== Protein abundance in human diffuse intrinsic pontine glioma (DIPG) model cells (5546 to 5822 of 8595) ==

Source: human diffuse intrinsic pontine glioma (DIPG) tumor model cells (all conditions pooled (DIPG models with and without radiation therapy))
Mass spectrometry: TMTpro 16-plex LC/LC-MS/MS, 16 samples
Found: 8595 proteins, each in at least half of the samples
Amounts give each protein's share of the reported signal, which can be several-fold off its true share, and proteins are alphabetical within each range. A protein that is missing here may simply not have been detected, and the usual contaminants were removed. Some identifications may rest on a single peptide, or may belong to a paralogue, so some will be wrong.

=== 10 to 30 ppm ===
Symbol	Accession	Name
ABHD6	Q9BV23	Monoacylglycerol lipase ABHD6
ADAM17	P78536	Disintegrin and metalloproteinase domain-containing protein 17
ADCY6	O43306	Adenylate cyclase type 6
ADGRL3	Q9HAR2	Adhesion G protein-coupled receptor L3
ADSS1	Q8N142	Adenylosuccinate synthetase isozyme 1
AJUBA	Q96IF1	LIM domain-containing protein ajuba
ALG14	Q96F25	UDP-N-acetylglucosamine transferase subunit ALG14
ALKBH7	Q9BT30	Alpha-ketoglutarate-dependent dioxygenase alkB homolog 7, mitochondrial
AMDHD2	Q9Y303	N-acetylglucosamine-6-phosphate deacetylase
ANK3	Q12955	Ankyrin-3
APOBEC3B	Q9UH17	DNA dC->dU-editing enzyme APOBEC-3B
ARAP3	Q8WWN8	Arf-GAP with Rho-GAP domain, ANK repeat and PH domain-containing protein 3
ARHGAP10	A1A4S6	Rho GTPase-activating protein 10
ARMC9	Q7Z3E5	LisH domain-containing protein ARMC9
ATPAF1	Q5TC12	ATP synthase mitochondrial F1 complex assembly factor 1
AURKB	Q96GD4	Aurora kinase B
AVEN	Q9NQS1	Cell death regulator Aven
B3KUH3	B3KUH3	cDNA FLJ39896 fis, clone SPLEN2016972
B4DP66	B4DP66	cDNA FLJ60755, highly similar to Leucine zipper putative tumor suppressor 2
B4DQC6	B4DQC6	cDNA FLJ61336, highly similar to Phosphatidylinositol 4-kinase alpha
BAALC	Q8WXS3	Brain and acute leukemia cytoplasmic protein
BCKDHB	P21953	2-oxoisovalerate dehydrogenase subunit beta, mitochondrial
BCL9L	Q86UU0	B-cell CLL/lymphoma 9-like protein
BLTP3B	A0JNW5	Bridge-like lipid transfer protein family member 3B
BNIP3	Q12983	BCL2/adenovirus E1B 19 kDa protein-interacting protein 3
BNIP3L	O60238	BCL2/adenovirus E1B 19 kDa protein-interacting protein 3-like
BPGM	P07738	Bisphosphoglycerate mutase
BT3	P78409	Butyrophilin
C17orf75	Q9HAS0	Protein Njmu-R1
C1orf198	Q9H425	Uncharacterized protein C1orf198
C2orf49	Q9BVC5	Ashwin
CAMK2G	Q13555	Calcium/calmodulin-dependent protein kinase type II subunit gamma
CCDC92	Q53HC0	Coiled-coil domain-containing protein 92
CCNK	O75909	Cyclin-K
CD46	P15529	Membrane cofactor protein
CDCA3	Q99618	Cell division cycle-associated protein 3
CDKAL1	Q5VV42	Threonylcarbamoyladenosine tRNA methylthiotransferase
CEFIP	Q711Q0	Cardiac-enriched FHL2-interacting protein
CEP120	Q8N960	Centrosomal protein of 120 kDa
CETN3	O15182	Centrin-3
CGNL1	Q0VF96	Cingulin-like protein 1
CHD6	Q8TD26	Chromodomain-helicase-DNA-binding protein 6
CHDH	Q8NE62	Choline dehydrogenase, mitochondrial
CHST14	Q8NCH0	Carbohydrate sulfotransferase 14
CIB1	Q99828	Calcium and integrin-binding protein 1
CLN5	A0A1B0GV94	Ceroid-lipofuscinosis neuronal protein 5
CMC2	Q9NRP2	COX assembly mitochondrial protein 2 homolog
COA1	Q9GZY4	Cytochrome c oxidase assembly factor 1 homolog
COMMD5	Q9GZQ3	COMM domain-containing protein 5
COX16	Q9P0S2	Cytochrome c oxidase assembly protein COX16 homolog, mitochondrial
CPVL	Q9H3G5	Probable serine carboxypeptidase CPVL
CRLF3	Q8IUI8	Cytokine receptor-like factor 3
CTDP1	Q9Y5B0	RNA polymerase II subunit A C-terminal domain phosphatase
DDR2	Q16832	Discoidin domain-containing receptor 2
DENND2B	P78524	DENN domain-containing protein 2B
DESI1	Q6ICB0	Desumoylating isopeptidase 1
DICER1	Q9UPY3	Endoribonuclease Dicer
DNAAF4	Q8WXU2	Dynein axonemal assembly factor 4
DNAJB12	Q9NXW2	DnaJ homolog subfamily B member 12
DOP1B	Q9Y3R5	Protein DOP1B
DTL	Q9NZJ0	Denticleless protein homolog
DTX3L	Q8TDB6	E3 ubiquitin-protein ligase DTX3L
ECM1	Q16610	Extracellular matrix protein 1
EEPD1	Q7L9B9	Endonuclease/exonuclease/phosphatase family domain-containing protein 1
EFNB1	P98172	Ephrin-B1
EFNB3	Q15768	Ephrin-B3
EHHADH	Q08426	Peroxisomal bifunctional enzyme
EIF4EBP2	Q13542	Eukaryotic translation initiation factor 4E-binding protein 2
EPHA5	P54756	Ephrin type-A receptor 5
ETV5	P41161	ETS translocation variant 5
EXD2	Q9NVH0	Exonuclease 3'-5' domain-containing protein 2
FADD	Q13158	FAS-associated death domain protein
FAM111B	Q6SJ93	Serine protease FAM111B
FAM133A	Q8N9E0	Protein FAM133A
FAM169A	Q9Y6X4	Soluble lamin-associated protein of 75 kDa
FAM193A	A0A1B0GVL4	Protein FAM193A
FAM76A	Q8TAV0	Protein FAM76A
FBXL18	Q96ME1	F-box/LRR-repeat protein 18
FBXW11	Q9UKB1	F-box/WD repeat-containing protein 11
FN1	P02751	Fibronectin
FOXJ3	Q9UPW0	Forkhead box protein J3
FOXN2	P32314	Forkhead box protein N2
FOXO3	O43524	Forkhead box protein O3
FRY	Q5TBA9	Protein furry homolog
FSIP2	Q5CZC0	Fibrous sheath-interacting protein 2
GATB	O75879	Glutamyl-tRNA(Gln) amidotransferase subunit B, mitochondrial
GDAP2	Q9NXN4	Ganglioside-induced differentiation-associated protein 2
GINS3	Q9BRX5	DNA replication complex GINS protein PSF3
GPR155	Q7Z3F1	Lysosomal cholesterol signaling protein
GRAMD1A	Q96CP6	Protein Aster-A
GUCY1B1	Q02153	Guanylate cyclase soluble subunit beta-1
HAUS1	Q96CS2	HAUS augmin-like complex subunit 1
HAUS4	Q9H6D7	HAUS augmin-like complex subunit 4
HDAC7	Q8WUI4	Histone deacetylase 7
HDDC2	Q7Z4H3	5'-deoxynucleotidase HDDC2
HDDC3	Q8N4P3	Guanosine-3',5'-bis(diphosphate) 3'-pyrophosphohydrolase MESH1
HECTD4	Q9Y4D8	Probable E3 ubiquitin-protein ligase HECTD4
HELZ	P42694	Probable helicase with zinc finger domain
HNMT	P50135	Histamine N-methyltransferase
ID4	P47928	DNA-binding protein inhibitor ID-4
ILDR2	Q71H61	Immunoglobulin-like domain-containing receptor 2
IMPACT	Q9P2X3	Protein IMPACT
INPP5D	Q92835	Phosphatidylinositol 3,4,5-trisphosphate 5-phosphatase 1
ISG20L2	Q9H9L3	Interferon-stimulated 20 kDa exonuclease-like 2
ITPRIP	Q8IWB1	Inositol 1,4,5-trisphosphate receptor-interacting protein
KBTBD2	Q8IY47	Kelch repeat and BTB domain-containing protein 2
KDM5A	P29375	Lysine-specific demethylase 5A
KHNYN	O15037	Protein KHNYN
KIF16B	Q96L93	Kinesin-like protein KIF16B
KIF18B	Q86Y91	Kinesin-like protein KIF18B
KNL1	Q8NG31	Outer kinetochore KNL1 complex subunit KNL1
LENG9	Q96B70	Leukocyte receptor cluster member 9
LMF2	Q9BU23	Lipase maturation factor 2
LPIN1	Q14693	Phosphatidate phosphatase LPIN1
LRIG1	Q96JA1	Leucine-rich repeats and immunoglobulin-like domains protein 1
MAGED4	Q96JG8	Melanoma-associated antigen D4
MAN2C1	Q9NTJ4	Alpha-mannosidase 2C1
MAP2K5	Q13163	Dual specificity mitogen-activated protein kinase kinase 5
MAPK11	Q15759	Mitogen-activated protein kinase 11
MBLAC2	Q68D91	Acyl-coenzyme A thioesterase MBLAC2
MBOAT1	Q6ZNC8	Membrane-bound glycerophospholipid O-acyltransferase 1
MED13	Q9UHV7	Mediator of RNA polymerase II transcription subunit 13
MED22	Q15528	Mediator of RNA polymerase II transcription subunit 22
MED25	Q71SY5	Mediator of RNA polymerase II transcription subunit 25
MED9	Q9NWA0	Mediator of RNA polymerase II transcription subunit 9
MEF2A	Q02078	Myocyte-specific enhancer factor 2A
MGARP	Q8TDB4	Protein MGARP
MGAT2	Q10469	Alpha-1,6-mannosyl-glycoprotein 2-beta-N-acetylglucosaminyltransferase
MICU2	Q8IYU8	Calcium uptake protein 2, mitochondrial
MRPL23	Q16540	Large ribosomal subunit protein uL23m
MRPS16	Q9Y3D3	Small ribosomal subunit protein bS16m
MUC16	Q8WXI7	Mucin-16
MUL1	Q969V5	Mitochondrial ubiquitin ligase activator of NFKB 1
MYT1L	A0A3B3ITS6	Myelin transcription factor 1-like protein
NARS2	Q96I59	Asparaginyl-tRNA synthetase
NCOA2	Q15596	Nuclear receptor coactivator 2
NDUFB1	O75438	NADH dehydrogenase [ubiquinone] 1 beta subcomplex subunit 1
NDUFB7	P17568	NADH dehydrogenase [ubiquinone] 1 beta subcomplex subunit 7
NEURL4	Q96JN8	Neuralized-like protein 4
NEXN	Q0ZGT2	Nexilin
NF1	P21359	Neurofibromin
NLRC3	Q7RTR2	NLR family CARD domain-containing protein 3
NMRAL1	Q9HBL8	NmrA-like family domain-containing protein 1
NQO2	P16083	Ribosyldihydronicotinamide dehydrogenase [quinone]
NR3C1	P04150	Glucocorticoid receptor
NSA2	O95478	Ribosome biogenesis protein NSA2 homolog
NTAQ1	Q96HA8	Protein N-terminal glutamine amidohydrolase
NUB1	Q9Y5A7	NEDD8 ultimate buster 1
NVL	O15381	Nuclear valosin-containing protein-like
OLFM3	Q96PB7	Noelin-3
P3H3	Q8IVL6	Prolyl 3-hydroxylase 3
PACSIN3	Q9UKS6	Protein kinase C and casein kinase substrate in neurons protein 3
PAIP2B	Q9ULR5	Polyadenylate-binding protein-interacting protein 2B
PAM	P19021	Peptidyl-glycine alpha-amidating monooxygenase
PCDHGA12	O60330	Protocadherin gamma-A12
PCNT	O95613	Pericentrin
PDE1C	Q14123	Dual specificity calcium/calmodulin-dependent 3',5'-cyclic nucleotide phosphodiesterase 1C
PDE6D	O43924	Retinal rod rhodopsin-sensitive cGMP 3',5'-cyclic phosphodiesterase subunit delta
PDK2	Q15119	[Pyruvate dehydrogenase (acetyl-transferring)] kinase isozyme 2, mitochondrial
PDSS2	Q86YH6	All trans-polyprenyl-diphosphate synthase PDSS2
PHACTR4	Q8IZ21	Phosphatase and actin regulator 4
PHKG2	P15735	Phosphorylase b kinase gamma catalytic chain, liver/testis isoform
PLXND1	Q9Y4D7	Plexin-D1
POLG2	Q9UHN1	DNA polymerase subunit gamma-2
POMGNT2	Q8NAT1	Protein O-linked-mannose beta-1,4-N-acetylglucosaminyltransferase 2
PPP2R5B	Q15173	Serine/threonine-protein phosphatase 2A 56 kDa regulatory subunit beta isoform
PRICKLE2	Q7Z3G6	Prickle-like protein 2
PRKAA2	P54646	5'-AMP-activated protein kinase catalytic subunit alpha-2
PRKAB1	Q9Y478	5'-AMP-activated protein kinase subunit beta-1
PRMT7	Q9NVM4	Protein arginine N-methyltransferase 7
PRMT9	Q6P2P2	Protein arginine N-methyltransferase 9
PTCD1	O75127	Pentatricopeptide repeat-containing protein 1, mitochondrial
PTDSS1	P48651	Phosphatidylserine synthase 1
PTGIS	Q16647	Prostacyclin synthase
PTP4A1	Q93096	Protein tyrosine phosphatase type IVA 1
PTPRF	P10586	Receptor-type tyrosine-protein phosphatase F
Q9P0H6	Q9P0H6	AD-012 protein
RAB24	Q969Q5	Ras-related protein Rab-24
RAPGEF2	Q9Y4G8	Rap guanine nucleotide exchange factor 2
RBCK1	Q9BYM8	RanBP-type and C3HC4-type zinc finger-containing protein 1
RBM24	Q9BX46	RNA-binding protein 24
RBM41	Q96IZ5	RNA-binding protein 41
RCC1L	Q96I51	RCC1-like G exchanging factor-like protein
REEP4	Q9H6H4	Receptor expression-enhancing protein 4
REV3L	O60673	DNA polymerase zeta catalytic subunit
RFX5	P48382	DNA-binding protein RFX5
RFXANK	O14593	DNA-binding protein RFXANK
RGS10	O43665	Regulator of G-protein signaling 10
RGS12	O14924	Regulator of G-protein signaling 12
RNASEH2C	Q8TDP1	Ribonuclease H2 subunit C
RNF126	Q9BV68	E3 ubiquitin-protein ligase RNF126
RNF14	Q9UBS8	E3 ubiquitin-protein ligase RNF14
RPH3A	Q9Y2J0	Rabphilin-3A
RPP40	O75818	Ribonuclease P protein subunit p40
RRAGC	Q9HB90	Ras-related GTP-binding protein C
RRP7A	Q9Y3A4	Ribosomal RNA-processing protein 7 homolog A
RRP7BP	Q9NSQ0	Putative ribosomal RNA-processing protein 7 homolog B
RWDD4	Q6NW29	RWD domain-containing protein 4
S100A16	Q96FQ6	Protein S100-A16
SCAMP5	Q8TAC9	Secretory carrier-associated membrane protein 5
SCLT1	Q96NL6	Sodium channel and clathrin linker 1
SCRN2	Q96FV2	Secernin-2
SDSL	Q96GA7	Serine dehydratase-like
SELENOS	Q9BQE4	Selenoprotein S
SENP1	Q9P0U3	Sentrin-specific protease 1
SEPTIN10	Q9P0V9	Septin-10
SERPINB1	P30740	Leukocyte elastase inhibitor
SERPINB8	P50452	Serpin B8
SETX	Q7Z333	Probable helicase senataxin
SF3B4	Q15427	Splicing factor 3B subunit 4
SGPP1	Q9BX95	Sphingosine-1-phosphate phosphatase 1
SH3BP1	Q9Y3L3	SH3 domain-binding protein 1
SHPK	Q9UHJ6	Sedoheptulokinase
SIK3	Q9Y2K2	Serine/threonine-protein kinase SIK3
SIPA1L1	O43166	Signal-induced proliferation-associated 1-like protein 1
SLC12A9	Q9BXP2	Solute carrier family 12 member 9
SLC15A4	Q8N697	Solute carrier family 15 member 4
SLC39A10	Q9ULF5	Zinc transporter ZIP10
SLC39A14	Q15043	Metal cation symporter ZIP14
SLC41A3	Q96GZ6	Solute carrier family 41 member 3
SLC66A2	Q8N2U9	Solute carrier family 66 member 2
SLC7A1	P30825	High affinity cationic amino acid transporter 1
SMG7	Q92540	Nonsense-mediated mRNA decay factor SMG7
SMIM20	Q8N5G0	Small integral membrane protein 20
SMIM26	A0A096LP01	Small integral membrane protein 26
SNX14	Q9Y5W7	Sorting nexin-14
SOX13	Q9UN79	Transcription factor SOX-13
SPA17	Q15506	Sperm surface protein Sp17
SPDL1	Q96EA4	Protein Spindly
SQLE	Q14534	Squalene monooxygenase
SRA1	Q9HD15	Steroid receptor RNA activator 1
SRCAP	Q6ZRS2	Helicase SRCAP
STX1B	P61266	Syntaxin-1B
STXBP5	Q5T5C0	Syntaxin-binding protein 5
SUCO	Q9UBS9	SUN domain-containing ossification factor
SUDS3	Q9H7L9	Sin3 histone deacetylase corepressor complex component SDS3
SYT1	P21579	Synaptotagmin-1
TAF10	Q12962	Transcription initiation factor TFIID subunit 10
TAF6L	Q9Y6J9	TAF6-like RNA polymerase II p300/CBP-associated factor-associated factor 65 kDa subunit 6L
TAF9	Q16594	Transcription initiation factor TFIID subunit 9
TAMM41	Q96BW9	Phosphatidate cytidylyltransferase, mitochondrial
TEX30	Q5JUR7	Testis-expressed protein 30
TGFBI	H0Y9D7	Transforming growth factor-beta-induced protein ig-h3
TMED5	Q9Y3A6	Transmembrane emp24 domain-containing protein 5
TMEM63A	O94886	Mechanosensitive cation channel TMEM63A
TNRC6B	Q9UPQ9	Trinucleotide repeat-containing gene 6B protein
TNS1	Q9HBL0	Tensin-1
TOP3A	Q13472	DNA topoisomerase 3-alpha
TOP3B	O95985	DNA topoisomerase 3-beta-1
TOR1B	O14657	Torsin-1B
TOX2	Q96NM4	TOX high mobility group box family member 2
TRAF7	Q6Q0C0	E3 ubiquitin-protein ligase TRAF7
TRAM2	Q15035	Translocating chain-associated membrane protein 2
TRIM11	Q96F44	E3 ubiquitin-protein ligase TRIM11
TRIM21	P19474	E3 ubiquitin-protein ligase TRIM21
TRIM22	Q8IYM9	E3 ubiquitin-protein ligase TRIM22
TRIT1	Q9H3H1	tRNA dimethylallyltransferase
TRMT5	Q32P41	tRNA (guanine(37)-N(1))-methyltransferase
TRMT61A	Q96FX7	tRNA (adenine(58)-N(1))-methyltransferase catalytic subunit TRMT61A
TTC38	Q5R3I4	Tetratricopeptide repeat protein 38
TXNIP	Q9H3M7	Thioredoxin-interacting protein
UBA7	P41226	Ubiquitin-like modifier-activating enzyme 7
UBXN2A	P68543	UBX domain-containing protein 2A
UQCC6	Q69YU5	Ubiquinol-cytochrome c reductase complex assembly factor 6
VLDLR	P98155	Very low-density lipoprotein receptor
VMP1	Q96GC9	Vacuole membrane protein 1
WDCP	Q9H6R7	WD repeat and coiled-coil-containing protein
WDR7	Q9Y4E6	WD repeat-containing protein 7
WRN	Q14191	Bifunctional 3'-5' exonuclease/ATP-dependent helicase WRN
YJU2	Q9BW85	Splicing factor YJU2
ZBTB20	Q9HC78	Zinc finger and BTB domain-containing protein 20
ZCCHC3	Q9NUD5	Zinc finger CCHC domain-containing protein 3
ZNF22	P17026	Zinc finger protein 22
ZNF3	P17036	Zinc finger protein 3
ZNF318	Q5VUA4	Zinc finger protein 318
ZNF658	Q5TYW1	Zinc finger protein 658
ZNG1A	Q9BRT8	Zinc-regulated GTPase metalloprotein activator 1A